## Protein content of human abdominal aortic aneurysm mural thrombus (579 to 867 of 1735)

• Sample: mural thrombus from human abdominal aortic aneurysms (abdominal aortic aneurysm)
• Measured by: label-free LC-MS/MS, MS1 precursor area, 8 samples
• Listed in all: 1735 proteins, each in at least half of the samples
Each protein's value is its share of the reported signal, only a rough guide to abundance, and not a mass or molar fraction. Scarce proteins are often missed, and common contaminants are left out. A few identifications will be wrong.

579. FLNB (Filamin-B); 6.6 ppm
580. ACAN (Aggrecan core protein); 6.6 ppm
581. UBE2L3 (Ubiquitin-conjugating enzyme E2 L3); 6.6 ppm
582. ARPC3 (Actin-related protein 2/3 complex subunit 3); 6.5 ppm
583. SYNPO2 (Synaptopodin-2); 6.5 ppm
584. MT-CO2 (Cytochrome c oxidase subunit 2); 6.5 ppm
585. MAPRE1 (Microtubule-associated protein RP/EB family member 1); 6.5 ppm
586. RANBP1 (Ran-specific GTPase-activating protein); 6.5 ppm
587. SYNCRIP (Heterogeneous nuclear ribonucleoprotein Q); 6.5 ppm
588. LASP1 (LIM and SH3 domain protein 1); 6.4 ppm
589. PDLIM1 (PDZ and LIM domain protein 1); 6.4 ppm
590. CSRP1 (Cysteine and glycine-rich protein 1); 6.4 ppm, found in 7 of 8
591. GLUD1 (Glutamate dehydrogenase 1, mitochondrial); 6.4 ppm
592. CCT7 (T-complex protein 1 subunit eta); 6.4 ppm
593. SLC25A3 (Solute carrier family 25 member 3); 6.4 ppm
594. EIF4A2 (Eukaryotic initiation factor 4A-II); 6.4 ppm
595. HNRNPA1 (Heterogeneous nuclear ribonucleoprotein A1); 6.3 ppm
596. CD44 (CD44 antigen); 6.3 ppm
597. CYRIB (CYFIP-related Rac1 interactor B); 6.3 ppm
598. FETUB (Fetuin-B); 6.2 ppm, found in 7 of 8
599. HBQ1 (Hemoglobin subunit theta-1); 6.2 ppm
600. PLCD1 (1-phosphatidylinositol 4,5-bisphosphate phosphodiesterase delta-1); 6.2 ppm, found in 6 of 8
601. SERPINA10 (Protein Z-dependent protease inhibitor); 6.1 ppm, found in 7 of 8
602. MVP (Major vault protein); 6 ppm
603. ESYT2 (Extended synaptotagmin-2); 5.9 ppm
604. PSMB2 (Proteasome subunit beta type-2); 5.9 ppm
605. GDI1 (Rab GDP dissociation inhibitor alpha); 5.9 ppm
606. PPP1CA (Serine/threonine-protein phosphatase PP1-alpha catalytic subunit); 5.9 ppm
607. H2BC11 (Histone H2B type 1-J); 5.9 ppm
608. AKAP12 (A-kinase anchor protein 12); 5.8 ppm
609. PFKL (ATP-dependent 6-phosphofructokinase, liver type); 5.7 ppm
610. F9 (Coagulation factor IX); 5.7 ppm, found in 7 of 8
611. HK1 (Hexokinase-1); 5.7 ppm
612. DCN (Decorin); 5.7 ppm
613. DMD (Dystrophin); 5.7 ppm
614. SSB (Lupus La protein); 5.7 ppm
615. TCP1 (T-complex protein 1 subunit alpha); 5.7 ppm
616. RAD23B (UV excision repair protein RAD23 homolog B); 5.6 ppm
617. ZYX (Zyxin); 5.6 ppm
618. ABHD14B (Putative protein-lysine deacylase ABHD14B); 5.6 ppm
619. DBI (Acyl-CoA-binding protein); 5.5 ppm
620. FBXO7 (F-box only protein 7); 5.5 ppm
621. NCALD (Neurocalcin-delta); 5.5 ppm
622. VAT1 (Synaptic vesicle membrane protein VAT-1 homolog); 5.5 ppm
623. PTBP1 (Polypyrimidine tract-binding protein 1); 5.4 ppm
624. TSN (Translin); 5.3 ppm
625. NSFL1C (NSFL1 cofactor p47); 5.3 ppm
626. LRP1 (Prolow-density lipoprotein receptor-related protein 1); 5.3 ppm
627. IGHV1-46 (Immunoglobulin heavy variable 1-46); 5.3 ppm, found in 6 of 8
628. MYLK (Myosin light chain kinase, smooth muscle); 5.3 ppm
629. PRKCSH (Glucosidase 2 subunit beta); 5.2 ppm
630. PSMD1 (26S proteasome non-ATPase regulatory subunit 1); 5.2 ppm
631. LAMC1 (Laminin subunit gamma-1); 5.2 ppm
632. FUCA1 (Tissue alpha-L-fucosidase); 5.2 ppm, found in 7 of 8
633. RPL17 (Large ribosomal subunit protein uL22); 5.2 ppm
634. GMFB (Glia maturation factor beta); 5.2 ppm
635. PSMB4 (Proteasome subunit beta type-4); 5.2 ppm
636. MAOB (Amine oxidase [flavin-containing] B); 5.2 ppm
637. EEF1D (Elongation factor 1-delta); 5.1 ppm
638. PIP4K2A (Phosphatidylinositol 5-phosphate 4-kinase type-2 alpha); 5.1 ppm
639. DHX9 (ATP-dependent RNA helicase A); 5.1 ppm
640. ENO2 (Gamma-enolase); 5.1 ppm
641. LXN (Latexin); 5.1 ppm
642. PRPH (Peripherin); 5.1 ppm
643. ACADVL (Very long-chain specific acyl-CoA dehydrogenase, mitochondrial); 5.1 ppm
644. COL12A1 (Collagen alpha-1(XII) chain); 5.1 ppm
645. NAPRT (Nicotinate phosphoribosyltransferase); 5 ppm
646. ATP5PB (ATP synthase peripheral stalk subunit b, mitochondrial); 5 ppm
647. BGN (Biglycan); 5 ppm
648. HEXB (Beta-hexosaminidase subunit beta); 5 ppm
649. PGM2 (Phosphopentomutase); 5 ppm
650. MYO1C (Unconventional myosin-Ic); 5 ppm
651. S100A10 (Protein S100-A10); 5 ppm
652. GET3 (ATPase GET3); 4.9 ppm
653. ATP2A2 (Sarcoplasmic/endoplasmic reticulum calcium ATPase 2); 4.9 ppm
654. TMED10 (Transmembrane emp24 domain-containing protein 10); 4.9 ppm
655. PGLS (6-phosphogluconolactonase); 4.9 ppm
656. PLIN2 (Perilipin-2); 4.9 ppm
657. PTPRC (Receptor-type tyrosine-protein phosphatase C); 4.8 ppm
658. ITGA1 (Integrin alpha-1); 4.8 ppm
659. AKR7A2 (Aflatoxin B1 aldehyde reductase member 2); 4.8 ppm
660. DYNLL2 (Dynein light chain 2, cytoplasmic); 4.8 ppm
661. SLMAP (Sarcolemmal membrane-associated protein); 4.8 ppm
662. PAFAH1B1 (Platelet-activating factor acetylhydrolase IB subunit beta); 4.8 ppm
663. AKR1A1 (Aldo-keto reductase family 1 member A1); 4.8 ppm
664. SEPTIN2 (Septin-2); 4.8 ppm
665. MYOF (Myoferlin); 4.8 ppm
666. COPS5 (COP9 signalosome complex subunit 5); 4.8 ppm
667. CCS (Copper chaperone for superoxide dismutase); 4.8 ppm
668. SMAP (Small acidic protein); 4.7 ppm, found in 4 of 8
669. DBN1 (Drebrin); 4.7 ppm, found in 7 of 8
670. MAPRE2 (Microtubule-associated protein RP/EB family member 2); 4.7 ppm
671. CALD1 (Caldesmon); 4.6 ppm
672. F10 (Coagulation factor X); 4.6 ppm, found in 7 of 8
673. PAFAH1B2 (Platelet-activating factor acetylhydrolase IB subunit alpha2); 4.6 ppm
674. TMOD1 (Tropomodulin-1); 4.6 ppm
675. ESYT1 (Extended synaptotagmin-1); 4.6 ppm, found in 7 of 8
676. CBR1 (Carbonyl reductase [NADPH] 1); 4.5 ppm
677. ARG1 (Arginase-1); 4.5 ppm
678. GSS (Glutathione synthetase); 4.5 ppm, found in 7 of 8
679. PSMC2 (26S proteasome regulatory subunit 7); 4.5 ppm
680. PEPD (Xaa-Pro dipeptidase); 4.5 ppm
681. PPP1R7 (Protein phosphatase 1 regulatory subunit 7); 4.5 ppm, found in 7 of 8
682. BST1 (ADP-ribosyl cyclase/cyclic ADP-ribose hydrolase 2); 4.5 ppm
683. GFUS (GDP-L-fucose synthase); 4.5 ppm
684. PSMF1 (Proteasome inhibitor PI31 subunit); 4.4 ppm
685. PSMD10 (26S proteasome non-ATPase regulatory subunit 10); 4.4 ppm
686. HEBP1 (Heme-binding protein 1); 4.4 ppm
687. COX4I1 (Cytochrome c oxidase subunit 4 isoform 1, mitochondrial); 4.4 ppm
688. ITGAV (Integrin alpha-V); 4.4 ppm
689. JUP (Junction plakoglobin); 4.4 ppm, found in 7 of 8
690. AK2 (Adenylate kinase 2, mitochondrial); 4.4 ppm
691. CAPN2 (Calpain-2 catalytic subunit); 4.4 ppm
692. MOB1B (MOB kinase activator 1B); 4.3 ppm
693. NEXN (Nexilin); 4.3 ppm
694. TUBB6 (Tubulin beta-6 chain); 4.3 ppm
695. NAGK (N-acetyl-D-glucosamine kinase); 4.3 ppm
696. EFHD1 (EF-hand domain-containing protein D1); 4.3 ppm
697. PSMB5 (Proteasome subunit beta type-5); 4.3 ppm
698. DSP (Desmoplakin); 4.2 ppm
699. GRHPR (Glyoxylate reductase/hydroxypyruvate reductase); 4.2 ppm, found in 7 of 8
700. TBCA (Tubulin-specific chaperone A); 4.2 ppm
701. OTUB1 (Ubiquitin thioesterase OTUB1); 4.2 ppm
702. PDLIM5 (PDZ and LIM domain protein 5); 4.2 ppm
703. PYCARD (Apoptosis-associated speck-like protein containing a CARD); 4.2 ppm
704. TRIM28 (Transcription intermediary factor 1-beta); 4.1 ppm
705. MAPK3 (Mitogen-activated protein kinase 3); 4.1 ppm, found in 5 of 8
706. TWF2 (Twinfilin-2); 4.1 ppm
707. FAH (Fumarylacetoacetase); 4.1 ppm
708. OGDH (2-oxoglutarate dehydrogenase complex component E1); 4.1 ppm
709. ACO2 (Aconitate hydratase, mitochondrial); 4.1 ppm
710. SYNM (Synemin); 4.1 ppm
711. PROC (Vitamin K-dependent protein C); 4.1 ppm, found in 6 of 8
712. PSMD13 (26S proteasome non-ATPase regulatory subunit 13); 4.1 ppm
713. SNX6 (Sorting nexin-6); 4 ppm
714. FHL1 (Four and a half LIM domains protein 1); 4 ppm, found in 7 of 8
715. HNRNPAB (Heterogeneous nuclear ribonucleoprotein A/B); 4 ppm
716. RPLP2 (Large ribosomal subunit protein P2); 4 ppm
717. COL18A1 (Collagen alpha-1(XVIII) chain); 4 ppm, found in 7 of 8
718. PSMB3 (Proteasome subunit beta type-3); 4 ppm, found in 7 of 8
719. PCOLCE2 (Procollagen C-endopeptidase enhancer 2); 4 ppm
720. TFG (Protein TFG); 3.9 ppm, found in 6 of 8
721. ACTR1A (Alpha-centractin); 3.9 ppm
722. MACF1 (Microtubule-actin cross-linking factor 1, isoforms 1/2/3/5); 3.9 ppm, found in 7 of 8
723. DPP3 (Dipeptidyl peptidase 3); 3.9 ppm
724. CDH13 (Cadherin-13); 3.9 ppm
725. BLMH (Bleomycin hydrolase); 3.9 ppm
726. RFTN1 (Raftlin); 3.9 ppm
727. NSF (Vesicle-fusing ATPase); 3.9 ppm
728. VDAC3 (Voltage-dependent anion-selective channel protein 3); 3.9 ppm
729. RAB27A (Ras-related protein Rab-27A); 3.9 ppm
730. F8W031 (DUF3456 domain-containing protein); 3.9 ppm
731. SKP1 (S-phase kinase-associated protein 1); 3.8 ppm
732. ALDOC (Fructose-bisphosphate aldolase C); 3.8 ppm
733. PSMC6 (26S proteasome regulatory subunit 10B); 3.8 ppm
734. CES1 (Liver carboxylesterase 1); 3.8 ppm
735. LAMP2 (Lysosome-associated membrane glycoprotein 2); 3.8 ppm, found in 7 of 8
736. NPM1 (Nucleophosmin); 3.7 ppm, found in 7 of 8
737. PDCD10 (Programmed cell death protein 10); 3.7 ppm
738. COX6C (Cytochrome c oxidase subunit 6C); 3.7 ppm
739. CPPED1 (Serine/threonine-protein phosphatase CPPED1); 3.7 ppm
740. PKLR (Pyruvate kinase PKLR); 3.7 ppm
741. ATP6V1E1 (V-type proton ATPase subunit E 1); 3.6 ppm
742. ATP6V1B2 (V-type proton ATPase subunit B, brain isoform); 3.6 ppm
743. PFKP (ATP-dependent 6-phosphofructokinase, platelet type); 3.6 ppm
744. ETFA (Electron transfer flavoprotein subunit alpha, mitochondrial); 3.6 ppm
745. TNPO1 (Transportin-1); 3.6 ppm
746. IPO5 (Importin-5); 3.5 ppm
747. DERA (Deoxyribose-phosphate aldolase); 3.5 ppm
748. CLTB (Clathrin light chain B); 3.5 ppm
749. HADHB (Trifunctional enzyme subunit beta, mitochondrial); 3.5 ppm
750. PDHB (Pyruvate dehydrogenase E1 component subunit beta, mitochondrial); 3.5 ppm, found in 7 of 8
751. BTD (Biotinidase); 3.5 ppm, found in 7 of 8
752. LPP (Lipoma-preferred partner); 3.4 ppm
753. TANGO2 (Transport and Golgi organization protein 2 homolog); 3.4 ppm
754. GYG1 (Glycogenin-1); 3.4 ppm
755. CYBB (NADPH oxidase 2); 3.3 ppm
756. NPEPL1 (Probable aminopeptidase NPEPL1); 3.3 ppm, found in 6 of 8
757. CLTA (Clathrin light chain A); 3.3 ppm
758. COPS4 (COP9 signalosome complex subunit 4); 3.3 ppm
759. TPD52L2 (Tumor protein D54); 3.3 ppm
760. PTGS1 (Prostaglandin G/H synthase 1); 3.3 ppm
761. APRT (Adenine phosphoribosyltransferase); 3.3 ppm
762. SAR1B (Small COPII coat GTPase SAR1B); 3.3 ppm
763. PDCD6 (Programmed cell death protein 6); 3.3 ppm
764. ARPC1A (Actin-related protein 2/3 complex subunit 1A); 3.3 ppm
765. PPA1 (Inorganic pyrophosphatase); 3.3 ppm
766. PTPN6 (Tyrosine-protein phosphatase non-receptor type 6); 3.3 ppm
767. HAPLN1 (Hyaluronan and proteoglycan link protein 1); 3.3 ppm
768. MASP1 (Mannan-binding lectin serine protease 1); 3.3 ppm
769. ABRACL (Costars family protein ABRACL); 3.2 ppm
770. SLK (STE20-like serine/threonine-protein kinase); 3.2 ppm, found in 7 of 8
771. ROCK2 (Rho-associated protein kinase 2); 3.2 ppm
772. PFKM (ATP-dependent 6-phosphofructokinase, muscle type); 3.2 ppm, found in 7 of 8
773. CTSS (Cathepsin S); 3.2 ppm
774. ERO1A (ERO1-like protein alpha); 3.2 ppm, found in 7 of 8
775. SEC31A (Protein transport protein Sec31A); 3.2 ppm
776. PREP (Prolyl endopeptidase); 3.2 ppm
777. EIF4A1 (Eukaryotic initiation factor 4A-I); 3.2 ppm
778. ATP1A1 (Sodium/potassium-transporting ATPase subunit alpha-1); 3.2 ppm
779. CLIC4 (Chloride intracellular channel protein 4); 3.2 ppm
780. PGLYRP2 (N-acetylmuramoyl-L-alanine amidase); 3.2 ppm
781. GP5 (Platelet glycoprotein V); 3.2 ppm, found in 5 of 8
782. ACO1 (Cytoplasmic aconitate hydratase); 3.1 ppm
783. CAVIN1 (Caveolae-associated protein 1); 3.1 ppm
784. MPST (3-mercaptopyruvate sulfurtransferase); 3.1 ppm
785. SPARCL1 (SPARC-like protein 1); 3.1 ppm, found in 6 of 8
786. TMED9 (Transmembrane emp24 domain-containing protein 9); 3.1 ppm
787. EPRS1 (Bifunctional glutamate/proline--tRNA ligase); 3.1 ppm, found in 7 of 8
788. TGFB1I1 (Transforming growth factor beta-1-induced transcript 1 protein); 3.1 ppm
789. ANG (Angiogenin); 3.1 ppm, found in 7 of 8
790. PRKACB (cAMP-dependent protein kinase catalytic subunit beta); 3.1 ppm
791. HSPA2 (Heat shock-related 70 kDa protein 2); 3.1 ppm
792. PTGES3 (Prostaglandin E synthase 3); 3.1 ppm
793. EPS8 (Epidermal growth factor receptor kinase substrate 8); 3.1 ppm, found in 7 of 8
794. RAB2A (Ras-related protein Rab-2A); 3.1 ppm
795. AOC3 (Amine oxidase [copper-containing] 3); 3.1 ppm
796. TPT1 (Translationally-controlled tumor protein); 3.1 ppm
797. AP2A2 (AP-2 complex subunit alpha-2); 3.1 ppm
798. YARS1 (Tyrosine--tRNA ligase, cytoplasmic); 3 ppm, found in 7 of 8
799. REEP5 (Receptor expression-enhancing protein 5); 3 ppm
800. DCUN1D1 (DCN1-like protein 1); 3 ppm
801. PRKG1 (cGMP-dependent protein kinase 1); 3 ppm
802. C1QBP (Complement component 1 Q subcomponent-binding protein, mitochondrial); 3 ppm, found in 7 of 8
803. RRBP1 (Ribosome-binding protein 1); 3 ppm
804. PCYOX1 (Prenylcysteine oxidase 1); 3 ppm, found in 7 of 8
805. TPP1 (Tripeptidyl-peptidase 1); 3 ppm
806. WFS1 (Wolframin); 3 ppm, found in 6 of 8
807. IQGAP2 (Ras GTPase-activating-like protein IQGAP2); 2.9 ppm
808. SF3B1 (Splicing factor 3B subunit 1); 2.9 ppm, found in 7 of 8
809. DLD (Dihydrolipoyl dehydrogenase, mitochondrial); 2.9 ppm
810. TUFM (Elongation factor Tu, mitochondrial); 2.9 ppm
811. ACAT2 (Acetyl-CoA acetyltransferase, cytosolic); 2.9 ppm
812. KIF5B (Kinesin-1 heavy chain); 2.9 ppm, found in 7 of 8
813. GMPR (GMP reductase 1); 2.9 ppm
814. EHD3 (EH domain-containing protein 3); 2.9 ppm
815. GSTK1 (Glutathione S-transferase kappa 1); 2.9 ppm
816. PSAP (Saposin-D); 2.9 ppm, found in 7 of 8
817. EGFR (Epidermal growth factor receptor); 2.9 ppm, found in 4 of 8
818. CORO1B (Coronin-1B); 2.9 ppm
819. NARS1 (Asparagine--tRNA ligase, cytoplasmic); 2.9 ppm, found in 6 of 8
820. SEC22B (Vesicle-trafficking protein SEC22b); 2.9 ppm
821. VPS35 (Vacuolar protein sorting-associated protein 35); 2.8 ppm
822. VAPA (Vesicle-associated membrane protein-associated protein A); 2.8 ppm
823. HADH (Hydroxyacyl-coenzyme A dehydrogenase, mitochondrial); 2.8 ppm
824. ARL6IP5 (PRA1 family protein 3); 2.8 ppm
825. CNN3 (Calponin-3); 2.8 ppm
826. XPNPEP1 (Xaa-Pro aminopeptidase 1); 2.8 ppm
827. ATP6V0D1 (V-type proton ATPase subunit d 1); 2.8 ppm
828. NT5DC1 (5'-nucleotidase domain-containing protein 1); 2.8 ppm, found in 7 of 8
829. LSP1 (Lymphocyte-specific protein 1); 2.8 ppm
830. HGFAC (Hepatocyte growth factor activator); 2.8 ppm, found in 6 of 8
831. HNRNPD (Heterogeneous nuclear ribonucleoprotein D0); 2.8 ppm
832. ALDH9A1 (4-trimethylaminobutyraldehyde dehydrogenase); 2.7 ppm
833. GPS1 (COP9 signalosome complex subunit 1); 2.7 ppm, found in 7 of 8
834. PITHD1 (PITH domain-containing protein 1); 2.7 ppm
835. ALDH6A1 (Methylmalonate-semialdehyde/malonate-semialdehyde dehydrogenase [acylating], mitochondrial); 2.7 ppm
836. LMAN2 (Vesicular integral-membrane protein VIP36); 2.7 ppm
837. ILF3 (Interleukin enhancer-binding factor 3); 2.7 ppm, found in 5 of 8
838. PFDN6 (Prefoldin subunit 6); 2.7 ppm, found in 6 of 8
839. DCTN1 (Dynactin subunit 1); 2.7 ppm
840. RNASE4 (Ribonuclease 4); 2.7 ppm, found in 7 of 8
841. CZIB (CXXC motif containing zinc binding protein); 2.7 ppm
842. CUTA (Protein CutA); 2.7 ppm
843. SEPTIN11 (Septin-11); 2.7 ppm
844. EEF1B2 (Elongation factor 1-beta); 2.7 ppm
845. UNC45A (Protein unc-45 homolog A); 2.7 ppm, found in 7 of 8
846. PHB1 (Prohibitin 1); 2.7 ppm
847. ATG3 (Ubiquitin-like-conjugating enzyme ATG3); 2.7 ppm
848. TKFC (Triokinase/FMN cyclase); 2.7 ppm
849. NAE1 (NEDD8-activating enzyme E1 regulatory subunit); 2.7 ppm
850. GRB2 (Growth factor receptor-bound protein 2); 2.7 ppm, found in 7 of 8
851. UQCRC2 (Cytochrome b-c1 complex subunit 2, mitochondrial); 2.7 ppm, found in 6 of 8
852. MAPK1 (Mitogen-activated protein kinase 1); 2.7 ppm
853. SVIL (Supervillin); 2.7 ppm
854. POSTN (Periostin); 2.6 ppm, found in 6 of 8
855. ALDH1L1 (Cytosolic 10-formyltetrahydrofolate dehydrogenase); 2.6 ppm, found in 7 of 8
856. SMTN (Smoothelin); 2.6 ppm
857. PDXK (Pyridoxal kinase); 2.6 ppm
858. UQCRFS1 (Cytochrome b-c1 complex subunit Rieske, mitochondrial); 2.6 ppm, found in 7 of 8
859. ANP32A (Acidic leucine-rich nuclear phosphoprotein 32 family member A); 2.6 ppm
860. CCDC22 (Coiled-coil domain-containing protein 22); 2.6 ppm, found in 7 of 8
861. TXNDC17 (Thioredoxin domain-containing protein 17); 2.6 ppm
862. ABHD10 (Palmitoyl-protein thioesterase ABHD10, mitochondrial); 2.6 ppm, found in 5 of 8
863. RAB5B (Ras-related protein Rab-5B); 2.6 ppm
864. COPS2 (COP9 signalosome complex subunit 2); 2.6 ppm
865. EIF2S2 (Eukaryotic translation initiation factor 2 subunit 2); 2.6 ppm
866. TXNL1 (Thioredoxin-like protein 1); 2.6 ppm, found in 7 of 8
867. DNM2 (Dynamin-2); 2.5 ppm